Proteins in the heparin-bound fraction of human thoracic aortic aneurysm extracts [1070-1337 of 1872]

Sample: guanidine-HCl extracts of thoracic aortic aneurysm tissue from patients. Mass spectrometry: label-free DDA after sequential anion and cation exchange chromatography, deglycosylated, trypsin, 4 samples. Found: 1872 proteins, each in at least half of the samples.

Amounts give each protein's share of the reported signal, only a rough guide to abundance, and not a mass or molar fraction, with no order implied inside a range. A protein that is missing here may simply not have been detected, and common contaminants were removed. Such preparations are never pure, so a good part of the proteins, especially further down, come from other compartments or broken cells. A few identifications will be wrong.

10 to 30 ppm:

| gene | accession | protein name | known location |
| --- | --- | --- | --- |
| ABHD14B | Q96IU4 | Putative protein-lysine deacylase ABHD14B | cytoplasm and nucleus |
| ACAT1 | P24752 | Acetyl-CoA acetyltransferase, mitochondrial | mitochondrion |
| ACTR1A | P61163 | Alpha-centractin | cytoplasm and cytoskeleton |
| ADRM1 | Q16186 | Proteasomal ubiquitin receptor ADRM1 | cytoplasm and nucleus |
| AHCYL1 | O43865 | S-adenosylhomocysteine hydrolase-like protein 1 | endoplasmic reticulum and cytoplasm |
| AMOTL1 | Q8IY63 | Angiomotin-like protein 1 | cell junction and tight junction |
| AP3B1 | O00203 | AP-3 complex subunit beta-1 | cytoplasmic vesicle and clathrin-coated vesicle membrane |
| ASS1 | P00966 | Argininosuccinate synthase | cytoplasm and cytosol |
| AZU1 | P20160 | Azurocidin | cytoplasmic granule membrane |
| BPNT1 | O95861 | 3'(2'),5'-bisphosphate nucleotidase 1 |  |
| CARHSP1 | Q9Y2V2 | Calcium-regulated heat-stable protein 1 | cytoplasm and p-body |
| CCS | O14618 | Copper chaperone for superoxide dismutase | cytoplasm |
| CPNE1 | Q99829 | Copine-1 | nucleus and cytoplasm |
| CZIB | Q9NWV4 | CXXC motif containing zinc binding protein |  |
| DLST | P36957 | Dihydrolipoyllysine-residue succinyltransferase component of 2-oxoglutarate dehydrogenase complex, mitochondrial | mitochondrion and nucleus |
| DMTN | Q08495 | Dematin | cytoplasm and cytosol |
| DNAJA1 | P31689 | DnaJ homolog subfamily A member 1 | membrane and cytoplasm |
| DNMT1 | P26358 | DNA (cytosine-5)-methyltransferase 1 | nucleus |
| DNPEP | Q9ULA0 | Aspartyl aminopeptidase | cytoplasm |
| DUSP3 | P51452 | Dual specificity protein phosphatase 3 | nucleus and cytoplasm |
| ECHS1 | P30084 | Enoyl-CoA hydratase, mitochondrial | mitochondrion |
| ENDOD1 | O94919 | Endonuclease domain-containing 1 protein | secreted |
| EPN3 | Q9H201 | Epsin-3 | cytoplasm and perinuclear region |
| FSCN1 | Q16658 | Fascin | cytoplasm and cytosol |
| GABARAP | O95166 | Gamma-aminobutyric acid receptor-associated protein | cytoplasmic vesicle and autophagosome membrane |
| GBP1 | P32455 | Guanylate-binding protein 1 | cytoplasmic vesicle membrane and Golgi |
| GSTT1 | P30711 | Glutathione S-transferase theta-1 | cytoplasm |
| HARS1 | P12081 | Histidine--tRNA ligase, cytoplasmic | cytoplasm |
| HIBCH | Q6NVY1 | 3-hydroxyisobutyryl-CoA hydrolase, mitochondrial | mitochondrion |
| HLA-C | P10321 | HLA class I histocompatibility antigen, C alpha chain | cell membrane and endoplasmic reticulum |
| HSPB7 | Q9UBY9 | Heat shock protein beta-7 | cytoplasm and nucleus |
| IGHV2-70D | A0A0C4DH43 | Immunoglobulin heavy variable 2-70D | secreted and cell membrane |
| IGKV1-8/IGKV1-9/IGKV1-27 | A0A0C4DH67 | Immunoglobulin kappa variable 1-8 | secreted and cell membrane |
| INF2 | Q27J81 | Inverted formin-2 | cytoplasm and perinuclear region |
| MRRF | Q96E11 | Ribosome-recycling factor, mitochondrial | mitochondrion |
| MYL3/MYL1 | P08590 | Myosin light chain 3 |  |
| NACA | E9PAV3 | Nascent polypeptide-associated complex subunit alpha, muscle-specific form | cytoplasm and nucleus |
| NCL | P19338 | Nucleolin | nucleus and nucleolus |
| NIPSNAP3A | Q9UFN0 | Protein NipSnap homolog 3A | cytoplasm and cytosol |
| NME1 | P15531 | Nucleoside diphosphate kinase A | cytoplasm and nucleus |
| NUDC | Q9Y266 | Nuclear migration protein nudC | cytoplasm and cytoskeleton |
| NXF2/NXF5 | Q9GZY0 | Nuclear RNA export factor 2 | nucleus and nucleoplasm |
| OARD1 | Q9Y530 | ADP-ribose glycohydrolase OARD1 | nucleus and nucleoplasm |
| OTUB1 | Q96FW1 | Ubiquitin thioesterase OTUB1 | cytoplasm |
| OXCT1 | P55809 | Succinyl-CoA:3-ketoacid coenzyme A transferase 1, mitochondrial | mitochondrion |
| OXR1 | Q8N573 | Oxidation resistance protein 1 | mitochondrion |
| PHPT1 | Q9NRX4 | 14 kDa phosphohistidine phosphatase | cytoplasm |
| PSMB7 | Q99436 | Proteasome subunit beta type-7 | cytoplasm and nucleus |
| PSMD12 | O00232 | 26S proteasome non-ATPase regulatory subunit 12 |  |
| PXDN | Q92626 | Peroxidasin homolog | secreted and extracellular space |
| RBMS1/RBMS3 | P29558 | RNA-binding motif, single-stranded-interacting protein 1 | nucleus |
| RPS18 | P62269 | Small ribosomal subunit protein uS13 | cytoplasm |
| RUVBL1 | Q9Y265 | RuvB-like 1 | nucleus and nucleoplasm |
| SBSPON | Q8IVN8 | Somatomedin-B and thrombospondin type-1 domain-containing protein | secreted and extracellular space |
| SDHB | P21912 | Succinate dehydrogenase [ubiquinone] iron-sulfur subunit, mitochondrial | mitochondrion |
| SEC31A | O94979 | Protein transport protein Sec31A | cytoplasm and cytoplasmic vesicle |
| SERBP1 | Q8NC51 | SERPINE1 mRNA-binding protein 1 | cytoplasm and nucleus |
| SGCB | Q16585 | Beta-sarcoglycan | cell membrane and sarcolemma |
| SNRPD3 | P62318 | Small nuclear ribonucleoprotein Sm D3 | cytoplasm and cytosol |
| SNX2 | O60749 | Sorting nexin-2 | early endosome membrane and cell projection |
| SPTB | P11277 | Spectrin beta chain, erythrocytic | cytoplasm and cytoskeleton |
| SRP9 | P49458 | Signal recognition particle 9 kDa protein | cytoplasm |
| TACO1 | Q9BSH4 | Translational activator of cytochrome c oxidase 1 | mitochondrion |
| TMED9 | Q9BVK6 | Transmembrane emp24 domain-containing protein 9 | endoplasmic reticulum and Golgi |
| UQCRC2 | P22695 | Cytochrome b-c1 complex subunit 2, mitochondrial | mitochondrion |
| VDAC3 | Q9Y277 | Non-selective voltage-gated ion channel VDAC3 | mitochondrion and membrane |
| YTHDF2 | Q9Y5A9 | YTH domain-containing family protein 2 | cytoplasm and cytosol |
| ZG16 | O60844 | Zymogen granule membrane protein 16 | secreted and extracellular space |

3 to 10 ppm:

| gene | accession | description | known location |
| --- | --- | --- | --- |
| ABI1 | Q8IZP0 | Abl interactor 1 | cytoplasm and nucleus |
| ACAT2 | Q9BWD1 | Acetyl-CoA acetyltransferase, cytosolic | cytoplasm and cytosol |
| ACO1 | P21399 | Cytoplasmic aconitate hydratase | cytoplasm and cytosol |
| ACTBL2 | Q562R1 | Beta-actin-like protein 2 | cytoplasm and cytoskeleton |
| ACTG2 | P63267 | Actin, gamma-enteric smooth muscle | cytoplasm and cytoskeleton |
| AK2 | P54819 | Adenylate kinase 2, mitochondrial | mitochondrion |
| ALDH9A1 | P49189 | 4-trimethylaminobutyraldehyde dehydrogenase | cytoplasm and cytosol |
| ALYREF | Q86V81 | THO complex subunit 4 | nucleus and cytoplasm |
| APEH | P13798 | Acylamino-acid-releasing enzyme | cytoplasm |
| APOD | P05090 | Apolipoprotein D | secreted |
| APRT | P07741 | Adenine phosphoribosyltransferase | cytoplasm |
| ARHGEF17 | Q96PE2 | Rho guanine nucleotide exchange factor 17 |  |
| ARIH1 | Q9Y4X5 | E3 ubiquitin-protein ligase ARIH1 | cytoplasm and nucleus |
| ATP1A1 | P05023 | Sodium/potassium-transporting ATPase subunit alpha-1 | cell membrane and basolateral cell membrane |
| ATP5MF | P56134 | ATP synthase F(0) complex subunit f, mitochondrial | mitochondrion |
| ATP5MG | O75964 | ATP synthase F(0) complex subunit g, mitochondrial | mitochondrion |
| ATP6V1E1 | P36543 | V-type proton ATPase subunit E 1 | apical cell membrane and cytoplasmic vesicle |
| BCAM | P50895 | Basal cell adhesion molecule | cell membrane |
| BSG | P35613 | Basigin | melanosome and cell membrane |
| BTF3L4 | Q96K17 | Transcription factor BTF3 homolog 4 |  |
| CA3 | P07451 | Carbonic anhydrase 3 | cytoplasm |
| CAPG | P40121 | Macrophage-capping protein | nucleus and cytoplasm |
| CAPNS1 | P04632 | Calpain small subunit 1 | cytoplasm and cell membrane |
| CARS1 | P49589 | Cysteine--tRNA ligase, cytoplasmic | cytoplasm |
| CARTPT | Q16568 | Cocaine- and amphetamine-regulated transcript protein | secreted |
| CCDC124 | Q96CT7 | Coiled-coil domain-containing protein 124 | cytoplasm and cytoskeleton |
| CD59 | P13987 | CD59 glycoprotein | cell membrane and secreted |
| CDH1 | P12830 | Cadherin-1 | cell junction and adherens junction |
| CDKN2AIP | Q9NXV6 | CDKN2A-interacting protein | nucleus and nucleoplasm |
| CELF2 | O95319 | CUGBP Elav-like family member 2 | nucleus and cytoplasm |
| CKAP4 | Q07065 | Cytoskeleton-associated protein 4 | endoplasmic reticulum and cell membrane |
| CKB | P12277 | Creatine kinase B-type | cytoplasm and cytosol |
| CLASP1 | Q7Z460 | CLIP-associating protein 1 | cytoplasm and cytoskeleton |
| CNDP2 | Q96KP4 | Cytosolic non-specific dipeptidase | cytoplasm |
| COMT | P21964 | Catechol O-methyltransferase | cytoplasm and cell membrane |
| COPA | P53621 | Coatomer subunit alpha | cytoplasm and Golgi |
| COTL1 | Q14019 | Coactosin-like protein | cytoplasm and cytoskeleton |
| CPSF6 | Q16630 | Cleavage and polyadenylation specificity factor subunit 6 | nucleus and nucleoplasm |
| CRKL | P46109 | Crk-like protein |  |
| CRYL1 | Q9Y2S2 | Lambda-crystallin homolog | cytoplasm |
| CSDE1 | O75534 | Cold shock domain-containing protein E1 | cytoplasm and stress granule |
| CTNNA2 | P26232 | Catenin alpha-2 | cell membrane and cytoplasm |
| CUL3 | Q13618 | Cullin-3 | nucleus and Golgi |
| DBN1 | Q16643 | Drebrin | cytoplasm and cell projection |
| DDAH1 | O94760 | N(G),N(G)-dimethylarginine dimethylaminohydrolase 1 |  |
| DLAT | P10515 | Dihydrolipoyllysine-residue acetyltransferase component of pyruvate dehydrogenase complex, mitochondrial | mitochondrion |
| DNAH10 | Q8IVF4 | Dynein axonemal heavy chain 10 | cytoplasm and cytoskeleton |
| DST | Q03001 | Dystonin | cytoplasm and cytoskeleton |
| DTX3 | Q8N9I9 | Probable E3 ubiquitin-protein ligase DTX3 | cytoplasm |
| EGLN1 | Q9GZT9 | Egl nine homolog 1 | cytoplasm and nucleus |
| EIF1AX | P47813 | Eukaryotic translation initiation factor 1A, X-chromosomal | cytoplasm |
| EIF4G2 | P78344 | Eukaryotic translation initiation factor 4 gamma 2 |  |
| EML1 | O00423 | Echinoderm microtubule-associated protein-like 1 | cytoplasm and perinuclear region |
| EPB41L1 | Q9H4G0 | Band 4.1-like protein 1 | cytoplasm and cytoskeleton |
| ETF1 | P62495 | Eukaryotic peptide chain release factor subunit 1 | cytoplasm |
| ETFB | P38117 | Electron transfer flavoprotein subunit beta | mitochondrion |
| FILIP1L | Q4L180 | Filamin A-interacting protein 1-like | cytoplasm and membrane |
| FTL | P02792 | Ferritin light chain | cytoplasmic vesicle and autophagosome |
| GAS6 | Q14393 | Growth arrest-specific protein 6 | secreted |
| GASK1B | Q6UWH4 | Golgi-associated kinase 1B | Golgi |
| GBE1 | Q04446 | 1,4-alpha-glucan-branching enzyme |  |
| GFPT1 | Q06210 | Glutamine--fructose-6-phosphate aminotransferase [isomerizing] 1 |  |
| GNB4 | Q9HAV0 | Guanine nucleotide-binding protein subunit beta-4 |  |
| GPS1 | Q13098 | COP9 signalosome complex subunit 1 | cytoplasm and nucleus |
| GSPT1 | P15170 | Eukaryotic peptide chain release factor GTP-binding subunit ERF3A |  |
| GULP1 | Q9UBP9 | PTB domain-containing engulfment adapter protein 1 | cytoplasm |
| GYG1 | P46976 | Glycogenin-1 | cytoplasm and nucleus |
| HAAO | P46952 | 3-hydroxyanthranilate 3,4-dioxygenase | cytoplasm and cytosol |
| HNMT | P50135 | Histamine N-methyltransferase | cytoplasm |
| HNRNPH3 | P31942 | Heterogeneous nuclear ribonucleoprotein H3 | nucleus |
| HNRNPUL2 | Q1KMD3 | Heterogeneous nuclear ribonucleoprotein U-like protein 2 | nucleus |
| HSPD1 | P10809 | 60 kDa heat shock protein, mitochondrial | mitochondrion |
| IAH1 | Q2TAA2 | Isoamyl acetate-hydrolyzing esterase 1 homolog |  |
| IDH2 | P48735 | Isocitrate dehydrogenase [NADP], mitochondrial | mitochondrion |
| IFI16 | Q16666 | Gamma-interferon-inducible protein 16 | nucleus and cytoplasm |
| IGHV4-28 | A0A0C4DH34 | Immunoglobulin heavy variable 4-28 | secreted and cell membrane |
| IGKV1-5 | P01602 | Immunoglobulin kappa variable 1-5 | secreted and cell membrane |
| IMPA1 | P29218 | Inositol monophosphatase 1 | cytoplasm |
| IRAG1 | Q9Y6F6 | Inositol 1,4,5-triphosphate receptor associated 1 | cytoplasm and perinuclear region |
| ISLR | O14498 | Immunoglobulin superfamily containing leucine-rich repeat protein | secreted |
| ISOC1 | Q96CN7 | Isochorismatase domain-containing protein 1 |  |
| ITGB3 | P05106 | Integrin beta-3 | cell membrane and cell projection |
| ITIH3 | Q06033 | Inter-alpha-trypsin inhibitor heavy chain H3 | secreted |
| ITLN1/ITLN2 | Q8WWA0 | Intelectin-1 | cell membrane and secreted |
| JUP | P14923 | Junction plakoglobin | cell junction and adherens junction |
| KATNAL2 | Q8IYT4 | Katanin p60 ATPase-containing subunit A-like 2 | cytoplasm and cytoskeleton |
| LCP1 | P13796 | Plastin-2 | cytoplasm and cytoskeleton |
| LHPP | Q9H008 | Phospholysine phosphohistidine inorganic pyrophosphate phosphatase | cytoplasm and nucleus |
| LMO7 | Q8WWI1 | LIM domain only protein 7 |  |
| LOX | P28300 | Protein-lysine 6-oxidase | secreted and extracellular space |
| LRRC37A3/LRRC37A/LRRC37A2 | O60309 | Leucine-rich repeat-containing protein 37A3 | membrane |
| LUZP1 | Q86V48 | Leucine zipper protein 1 | cytoplasm and cytoskeleton |
| MAOA | P21397 | Amine oxidase [flavin-containing] A | mitochondrion |
| MAP2K1 | Q02750 | Dual specificity mitogen-activated protein kinase kinase 1 | cytoplasm and cytoskeleton |
| MASP1 | P48740 | Mannan-binding lectin serine protease 1 | secreted |
| MATR3 | P43243 | Matrin-3 | nucleus |
| MBNL1/MBNL2/MBNL3 | Q9NR56 | Muscleblind-like protein 1 | nucleus and cytoplasm |
| METAP2 | P50579 | Methionine aminopeptidase 2 | cytoplasm |
| MROH2A | A6NES4 | Maestro heat-like repeat-containing protein family member 2A |  |
| MYADM | Q96S97 | Myeloid-associated differentiation marker | membrane |
| MYEF2 | Q9P2K5 | Myelin expression factor 2 | nucleus |
| NAGK | Q9UJ70 | N-acetyl-D-glucosamine kinase |  |
| NCAM1 | P13591 | Neural cell adhesion molecule 1 | cell membrane and secreted |
| NCK1 | P16333 | SH2/SH3 adapter protein NCK1 | cytoplasm and endoplasmic reticulum |
| NDUFS4 | O43181 | NADH dehydrogenase [ubiquinone] iron-sulfur protein 4, mitochondrial | mitochondrion |
| NECAP2 | Q9NVZ3 | Adaptin ear-binding coat-associated protein 2 | cytoplasmic vesicle and clathrin-coated vesicle membrane |
| NIT2 | Q9NQR4 | Omega-amidase NIT2 | cytoplasm |
| NPEPPS | P55786 | Puromycin-sensitive aminopeptidase | cytoplasm and cytosol |
| NUDT4 | Q9NZJ9 | Diphosphoinositol polyphosphate phosphohydrolase 2 | cytoplasm |
| O00370 | O00370 | LINE-1 retrotransposable element ORF2 protein |  |
| OMD | Q99983 | Osteomodulin | secreted and extracellular space |
| PBXIP1 | Q96AQ6 | Pre-B-cell leukemia transcription factor-interacting protein 1 | cytoplasm and cytoskeleton |
| PCBD1 | P61457 | Pterin-4-alpha-carbinolamine dehydratase | cytoplasm and nucleus |
| PDE5A | O76074 | cGMP-specific 3',5'-cyclic phosphodiesterase |  |
| PDHA1 | P08559 | Pyruvate dehydrogenase E1 component subunit alpha, somatic form, mitochondrial | mitochondrion |
| PITPNA | Q00169 | Phosphatidylinositol transfer protein alpha isoform | cytoplasm and nucleus |
| PLCD1 | P51178 | 1-phosphatidylinositol 4,5-bisphosphate phosphodiesterase delta-1 |  |
| PML | P29590 | Protein PML | nucleus and nucleoplasm |
| PON1 | P27169 | Serum paraoxonase/arylesterase 1 | secreted and extracellular space |
| PPA1 | Q15181 | Inorganic pyrophosphatase | cytoplasm |
| PPP1R7 | Q15435 | Protein phosphatase 1 regulatory subunit 7 | nucleus |
| PPT1 | P50897 | Palmitoyl-protein thioesterase 1 | lysosome and secreted |
| PRDX5 | P30044 | Peroxiredoxin-5, mitochondrial | mitochondrion and cytoplasm |
| PRPSAP1 | Q14558 | Phosphoribosyl pyrophosphate synthase-associated protein 1 |  |
| PSMB5 | P28074 | Proteasome subunit beta type-5 | cytoplasm and nucleus |
| PSMC3 | P17980 | 26S proteasome regulatory subunit 6A | cytoplasm and nucleus |
| PSMC5 | P62195 | 26S proteasome regulatory subunit 8 | cytoplasm and nucleus |
| PSMD2 | Q13200 | 26S proteasome non-ATPase regulatory subunit 2 |  |
| PSME1 | Q06323 | Proteasome activator complex subunit 1 |  |
| PSPC1 | Q8WXF1 | Paraspeckle component 1 | nucleus and nucleolus |
| PTBP3 | O95758 | Polypyrimidine tract-binding protein 3 |  |
| PTPA | Q15257 | Serine/threonine-protein phosphatase 2A activator | cytoplasm and nucleus |
| PTPRS | Q13332 | Receptor-type tyrosine-protein phosphatase S | cell membrane and cell projection |
| PXN | P49023 | Paxillin | cytoplasm and cytoskeleton |
| RAB34 | Q9BZG1 | Ras-related protein Rab-34 | cytoplasm and Golgi |
| RAB5B | P61020 | Ras-related protein Rab-5B | cell membrane and early endosome membrane |
| RBM39 | Q14498 | RNA-binding protein 39 | nucleus |
| RECQL | P46063 | ATP-dependent DNA helicase Q1 | nucleus |
| RPL17 | P18621 | Large ribosomal subunit protein uL22 | cytoplasm |
| RPL24 | P83731 | Large ribosomal subunit protein eL24 | cytoplasm |
| RPL3 | P39023 | Large ribosomal subunit protein uL3 | nucleus and nucleolus |
| RPL37A | P61513 | Large ribosomal subunit protein eL43 | cytoplasm |
| RPL8 | P62917 | Large ribosomal subunit protein uL2 | cytoplasm |
| RPN2 | P04844 | Dolichyl-diphosphooligosaccharide--protein glycosyltransferase subunit 2 | endoplasmic reticulum |
| RPS10/RPS10P5 | P46783 | Small ribosomal subunit protein eS10 | cytoplasm and nucleus |
| RPS13 | P62277 | Small ribosomal subunit protein uS15 | cytoplasm and nucleus |
| RPS21 | P63220 | Small ribosomal subunit protein eS21 | cytoplasm and cytosol |
| RPS24 | P62847 | Small ribosomal subunit protein eS24 | cytoplasm and nucleus |
| RPS8 | P62241 | Small ribosomal subunit protein eS8 | cytoplasm and membrane |
| RUVBL2 | Q9Y230 | RuvB-like 2 | nucleus and nucleoplasm |
| S100A11 | P31949 | Protein S100-A11 | cytoplasm and nucleus |
| S100A16 | Q96FQ6 | Protein S100-A16 | nucleus and nucleolus |
| S100A9 | P06702 | Protein S100-A9 | secreted and cytoplasm |
| SDCBP | O00560 | Syntenin-1 | cell junction and focal adhesion |
| SDHA | P31040 | Succinate dehydrogenase [ubiquinone] flavoprotein subunit, mitochondrial | mitochondrion |
| SEC23A | Q15436 | Protein transport protein Sec23A | cytoplasmic vesicle and copii-coated vesicle membrane |
| SF3B1 | O75533 | Splicing factor 3B subunit 1 | nucleus |
| SFN | P31947 | 14-3-3 protein sigma | cytoplasm and nucleus |
| SFXN3 | Q9BWM7 | Sideroflexin-3 | mitochondrion |
| SLC25A11 | Q02978 | Mitochondrial 2-oxoglutarate/malate carrier protein | mitochondrion |
| SLC25A6 | P12236 | ADP/ATP translocase 3 | mitochondrion and membrane |
| SMOC1 | Q9H4F8 | SPARC-related modular calcium-binding protein 1 | secreted and extracellular space |
| SNED1 | Q8TER0 | Sushi, nidogen and EGF-like domain-containing protein 1 | secreted and extracellular space |
| SNRPD2 | P62316 | Small nuclear ribonucleoprotein Sm D2 | cytoplasm and cytosol |
| SNX1 | Q13596 | Sorting nexin-1 | endosome membrane and Golgi |
| SNX18 | Q96RF0 | Sorting nexin-18 | endomembrane system and endosome membrane |
| SNX6 | Q9UNH7 | Sorting nexin-6 | early endosome and early endosome membrane |
| SORD | Q00796 | Sorbitol dehydrogenase | mitochondrion and cell projection |
| SSR4 | P51571 | Translocon-associated protein subunit delta | endoplasmic reticulum |
| STAM | Q92783 | Signal transducing adapter molecule 1 | cytoplasm and early endosome membrane |
| STAT1 | P42224 | Signal transducer and activator of transcription 1-alpha/beta | cytoplasm and nucleus |
| STAU1 | O95793 | Double-stranded RNA-binding protein Staufen homolog 1 | cytoplasm and rough endoplasmic reticulum |
| STXBP1 | P61764 | Syntaxin-binding protein 1 | cytoplasm and cytosol |
| STXBP3 | O00186 | Syntaxin-binding protein 3 | cytoplasm and cytosol |
| SULF1 | Q8IWU6 | Extracellular sulfatase Sulf-1 | endoplasmic reticulum and Golgi |
| TARS1 | P26639 | Threonine--tRNA ligase 1, cytoplasmic | cytoplasm |
| TGFB1 | P01137 | Transforming growth factor beta-1 proprotein | secreted and extracellular space |
| THSD4 | Q6ZMP0 | Thrombospondin type-1 domain-containing protein 4 | secreted and extracellular space |
| TMED10 | P49755 | Transmembrane emp24 domain-containing protein 10 | endoplasmic reticulum and Golgi |
| TMED4 | Q7Z7H5 | Transmembrane emp24 domain-containing protein 4 | endoplasmic reticulum |
| TMEM43 | Q9BTV4 | Transmembrane protein 43 | endoplasmic reticulum and nucleus |
| TMT1A | Q9H8H3 | Thiol S-methyltransferase TMT1A | lipid droplet and endoplasmic reticulum |
| TNFAIP8 | O95379 | Tumor necrosis factor alpha-induced protein 8 | cytoplasm |
| TOLLIP | Q9H0E2 | Toll-interacting protein | cytoplasm and endosome |
| TPPP3 | Q9BW30 | Tubulin polymerization-promoting protein family member 3 | cytoplasm and cytoskeleton |
| TRIM25 | Q14258 | E3 ubiquitin/ISG15 ligase TRIM25 | cytoplasm and stress granule |
| TUBA1C | Q9BQE3 | Tubulin alpha-1C chain | cytoplasm and cytoskeleton |
| TUBA4A | P68366 | Tubulin alpha-4A chain | cytoplasm and cytoskeleton |
| TUFM | P49411 | Elongation factor Tu, mitochondrial | mitochondrion |
| UBE2M | P61081 | NEDD8-conjugating enzyme Ubc12 |  |
| UBE2N/UBE2NL | P61088 | Ubiquitin-conjugating enzyme E2 N | nucleus and cytoplasm |
| UFL1 | O94874 | E3 UFM1-protein ligase 1 | endoplasmic reticulum and cytoplasm |
| USO1 | O60763 | General vesicular transport factor p115 | cytoplasm and cytosol |
| VAMP3 | Q15836 | Vesicle-associated membrane protein 3 | early endosome membrane and recycling endosome membrane |
| VPS29 | Q9UBQ0 | Vacuolar protein sorting-associated protein 29 | cytoplasm and membrane |
| VWA5A | O00534 | von Willebrand factor A domain-containing protein 5A |  |
| WARS1 | P23381 | Tryptophan--tRNA ligase, cytoplasmic | cytoplasm |
| WASHC2C/WASHC2A | Q9Y4E1 | WASH complex subunit 2C | early endosome membrane and cell membrane |
| ZGRF1 | Q86YA3 | 5'-3' DNA helicase ZGRF1 | nucleus |
| ZNF207 | O43670 | BUB3-interacting and GLEBS motif-containing protein ZNF207 | nucleus and chromosome |